== Equus caballus Secreted phosphoprotein 1 (SPP1) ==

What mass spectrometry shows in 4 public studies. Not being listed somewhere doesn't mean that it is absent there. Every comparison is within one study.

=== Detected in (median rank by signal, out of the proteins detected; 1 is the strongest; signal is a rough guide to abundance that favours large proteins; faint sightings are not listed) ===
synovial fluid  rank 94 of 670 (1 study)
uterine fluid  rank 140 of 360 (1 study)
seminal plasma  rank 200 of 550 (1 study)
articular cartilage  rank 740 of 3000 (1 study)